Rattus norvegicus Tagln3 (Transgelin-3)

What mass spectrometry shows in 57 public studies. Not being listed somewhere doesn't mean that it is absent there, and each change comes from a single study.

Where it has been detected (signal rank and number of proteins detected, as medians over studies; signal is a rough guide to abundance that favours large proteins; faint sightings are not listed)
cerebellum molecular layer: rank 130 of 5100 (1 study)
medial prefrontal cortex: rank 150 of 4500 (1 study)
cerebral cortex: rank 150 of 3900 (1 study)
nucleus accumbens: rank 230 of 5900 (2 studies, 210 to 240)
cerebellar white matter: rank 220 of 4900 (1 study)
frontal cortex: rank 270 of 5800 (2 studies, 230 to 320)
hippocampus: rank 240 of 4000 (11 studies, middle half 210 to 320)
neocortex: rank 250 of 3300 (1 study)
lateral septum: rank 280 of 3800 (1 study)
brain: rank 260 of 3200 (9 studies, middle half 170 to 390)
trigeminal ganglion: rank 360 of 4800 (1 study)
spinal dorsal horn: rank 230 of 1700 (1 study)
medial amygdala: rank 380 of 4500 (1 study)
visual cortex: rank 250 of 1900 (1 study)
spinal cord: rank 450 of 5500 (4 studies, 230 to 590)
neurointermediate lobe of pituitary: rank 710 of 7400 (2 studies, 690 to 730)
retina: rank 330 of 690 (1 study)
PC12 cells: rank 760 of 3600 (3 studies, 610 to 1800)
cultured neuronal cells: rank 1000 of 6300 (1 study)
ependymal cells: rank 530 of 1100 (1 study)
cortical neurons: rank 1100 of 3300 (2 studies, 950 to 1200)
INS-1E cells: rank 2800 of 10000 (1 study)
bone marrow mesenchymal stromal cells: rank 3400 of 7300 (1 study)
primitive heart tube: rank 4600 of 7100 (1 study)

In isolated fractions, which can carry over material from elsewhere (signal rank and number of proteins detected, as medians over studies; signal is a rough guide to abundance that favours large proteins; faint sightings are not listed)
frontal cortex, synaptosomes: rank 240 of 6700 (1 study)
prefrontal cortex, synaptosol: rank 170 of 850 (1 study)
hippocampus, synaptoneurosomes: rank 370 of 3800 (1 study)
prefrontal cortex, cytosol: rank 220 of 1200 (2 studies, 210 to 220)
cultured neurons, membranes: rank 420 of 2300 (1 study)
prefrontal cortex, synaptosomes: rank 390 of 1800 (1 study)
hippocampus, synaptosomes: rank 580 of 2100 (1 study)
striatum, membranes: rank 620 of 2400 (1 study)
cultured neuronal cells, culture medium: rank 830 of 2900 (1 study)
INS-1E cells, nucleus: rank 2500 of 9300 (1 study)

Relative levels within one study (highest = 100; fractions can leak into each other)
brain 100
fractions of INS-1E cells: nucleus 100, cytoplasm 93, whole 86, membranes 43

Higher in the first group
dexamethasone vs untreated, both at 24 h, in primary liver sinusoidal endothelial cells from male Sprague Dawley rats, cultured on collagen: 1.4× (n=3)
dexamethasone plus IL-1β vs IL-1β alone, at 24 h, in primary liver sinusoidal endothelial cells from male Sprague Dawley rats, cultured on collagen: 1.4× (n=3)
VAMP7 knockout vs wild type, in secreted proteins in the culture medium of rat PC12 cells: 4× (n=3)

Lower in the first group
angiotumoroid (tumor cells plus microvascular fragments) vs tumor cell spheroid, in angiotumoroids of primary rat breast tumor cells co-cultured with adipose-derived microvascular fragments in low-attachment culture vs spheroids of primary rat breast tumor cells grown in low-attachment culture: 2.7× (n=4)

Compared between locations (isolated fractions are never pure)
brain vs liver, in Rattus norvegicus: quantified only in brain (n=3)
membrane fraction vs total lysate, in Rattus norvegicus INS-1E cells: 2.3× lower (n=3)